# DNA annealing helicase and endonuclease ZRANB3 (ZRANB3), Homo sapiens [Q5FWF4]

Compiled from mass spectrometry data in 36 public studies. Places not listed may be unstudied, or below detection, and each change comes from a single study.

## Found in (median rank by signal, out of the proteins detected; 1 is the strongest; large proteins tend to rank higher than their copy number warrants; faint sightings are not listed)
D283 Med cells	rank 3500 of 9600 (1 study)
bronchial epithelial cells	rank 2500 of 3700 (1 study)
Jurkat cells	rank 3900 of 7700 (1 study)
SK-MEL-28 cells	rank 5000 of 11000 (1 study)
HepG2 cells	rank 4700 of 7700 (3 studies, 3100 to 5700)
embryoid bodies	rank 5400 of 9500 (1 study)
OCI-Ly1 cells	rank 5000 of 7900 (1 study)
HT-1080 cells	rank 5300 of 8200 (1 study)
HAP1 cells	rank 5100 of 7600 (1 study)
induced pluripotent stem cells	rank 5300 of 8000 (3 studies, 4200 to 5800)
Flp-In 293 cells	rank 5300 of 7700 (1 study)
HEK293 Flp-In cells	rank 5600 of 8400 (1 study)
HEK293 cells	rank 7300 of 11000 (1 study)

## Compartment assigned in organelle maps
nucleus	NCI-H1975 cells, NCI-H2009 cells

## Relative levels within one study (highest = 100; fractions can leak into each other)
LCC2 cells 100, MCF7 cells 96, HCC1187 cells 82, HCC1569 cells 77, down to SK-BR-3 cells 42
CAL-51 cells 100, MCF7 cells 81, HCC38 cells 69, HCC1143 cells 60, down to BT-20 cells 31
HCC2157 cells 100, MDA-MB-453 cells 85, HCC1599 cells 77, BT-549 cells 75, down to SUM185PE cells 50
KARPAS-45 cells 100, MOLT-14 cells 99, MOLT-13 cells 84, SEM cells 83, down to TALL-104 cells 21

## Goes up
human A375 melanoma cells | JNK-IN-8 (5 µM, 24 h) vs untreated | 2.1-fold (n=3)
human A375 melanoma cells | gemcitabine plus JNK-IN-8 vs gemcitabine alone | 2.1-fold (n=3)
primary B cells isolated from human peripheral blood and cultured | EBV infection (2 days) vs uninfected | 2.3-fold (n=3)
primary B cells isolated from human peripheral blood and cultured | EBV infection (4 days) vs uninfected | 2.1-fold (n=3)
primary B cells isolated from human peripheral blood and cultured | EBV infection (7 days) vs uninfected | 2-fold (n=3)
early-stage non-small cell lung cancer tumours | squamous cell carcinoma vs adenocarcinoma | 1.5-fold (n=32)
early-stage non-small cell lung cancer tumours | large cell neuroendocrine carcinoma vs adenocarcinoma | 2.1-fold (n=10)

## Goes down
human A375 melanoma cells | vemurafenib (24 h) vs untreated | quantified only in untreated (n=3)
human A431 epidermoid carcinoma cells | gefitinib (48 h) vs untreated, both with control siRNA | 1.4-fold (n=3)
human HCT-116 colon cancer cells | CB039 (24 h) vs DMSO | 1.6-fold (n=4)
human HT29 colorectal cancer cells | PHD2 and GSTP1 double knockout vs control | quantified only in Control (n=3)
human hiPSC-derived Ngn2-induced neurons vs human hiPSCs | Ngn2-induced neurons (18 days) vs hiPSCs | 6.9-fold (n=2)
H9 human embryonic stem cells differentiating into induced neurons by NGN2 induction | day 8 vs day 0 of neuronal differentiation | 1.5-fold (n=2)
H9 human embryonic stem cells differentiating into induced neurons by NGN2 induction | day 10 vs day 0 of neuronal differentiation | 1.6-fold (n=2)
H9 human embryonic stem cells differentiating into induced neurons by NGN2 induction | day 12 vs day 0 of neuronal differentiation | 1.4-fold (n=2)
human iPSC-derived cells carrying doxycycline-inducible NGN2, cultured feeder-free | day 14 of neuronal induction vs undifferentiated iPSCs | 3.8-fold (n=3)
human Ff-I01 iPSCs differentiated into hepatocyte-like cells in 2D culture | day 4 of differentiation vs day 0 iPSCs | 2-fold (n=2)
human Ff-I01 iPSCs differentiated into hepatocyte-like cells in 2D culture | day 7 of differentiation vs day 0 iPSCs | 2.3-fold (n=3)
human Ff-I01 iPSCs differentiated into hepatocyte-like cells in 2D culture | day 9 of differentiation vs day 0 iPSCs | 2.7-fold (n=3)
human Ff-I01 iPSCs differentiated into hepatocyte-like cells in 2D culture | day 17 of differentiation vs day 0 iPSCs | 4.4-fold (n=2)
human Ff-I01 iPSCs differentiated into hepatocyte-like cells in 2D culture | day 21 of differentiation vs day 0 iPSCs | 6.6-fold (n=3)
human PANC-1 pancreatic cancer cells | RMC-7977 (168 h) vs DMSO | 2.6-fold (n=3)
human PaTu-8902 pancreatic cancer cells | 5 uM brequinar (24 h) vs DMSO | 1.4-fold (n=3)
human PaTu-8988T pancreatic cancer cells | 5 uM brequinar (24 h) vs DMSO | 2-fold (n=3)
human ReNcell neural stem cells differentiated into neurons | day 3 vs day 0 of neuronal induction, 2D culture | 2.2-fold (n=2)
human ReNcell neural stem cells differentiated into neurons | day 8 vs day 0 of neuronal induction, 2D culture | 2.7-fold (n=2)
human ReNcell neural stem cells differentiated into neurons | day 18 vs day 0 of neuronal induction, 2D culture | 3.1-fold (n=2)
human SEM B-cell acute lymphoblastic leukemia cells carrying an auxin-inducible degron on CTCF | CTCF degradation by IAA (12 h) vs untreated | 2.3-fold (n=3)
human SEM B-cell acute lymphoblastic leukemia cells carrying an auxin-inducible degron on CTCF | CTCF degradation by IAA (24 h) vs untreated | 3.3-fold (n=3)
human SEM B-cell acute lymphoblastic leukemia cells carrying an auxin-inducible degron on CTCF | CTCF degradation by IAA (48 h) vs untreated | 3.8-fold (n=3)
human SH-SY5Y neuroblastoma cells | differentiated vs undifferentiated, wild type | quantified only in Undiff WT (n=3)
human SW1222 colorectal cancer cells | hypoxia vs normoxia, both at pH 6.4 | 2.8-fold (n=3)
human SW1222 colorectal cancer cells | acidic pH 6.4 vs pH 7.4, both in hypoxia | 3-fold (n=3)
human U251 glioblastoma cells under continuous temozolomide treatment | temozolomide for 6 days vs untreated | quantified only in Day 0 (n=5)

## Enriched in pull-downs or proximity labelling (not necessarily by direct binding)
biotinylated DNA pull-downs from nuclear extracts of human glioblastoma stem cells | IQGAP3 promoter region 1 DNA pull-down vs control pull-down | 6.1-fold (n=2)
streptavidin-bead pull-downs from human HEK293T cell lysate | nucleosome pull-down vs empty beads | quantified only in nucleosome (n=3)
streptavidin-bead pull-downs from human HEK293T cell lysate | chromatosome (unmodified H1.2) pull-down vs empty beads | quantified only in chromatosome unmodified (n=3)

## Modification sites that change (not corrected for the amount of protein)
S569 phosphorylation (Q5FWF4): human RPE1 epithelial cells | DYRK1B-SFB overexpression (doxycycline, 36 h) vs DYRK1B control line | 1.9-fold lower (n=2)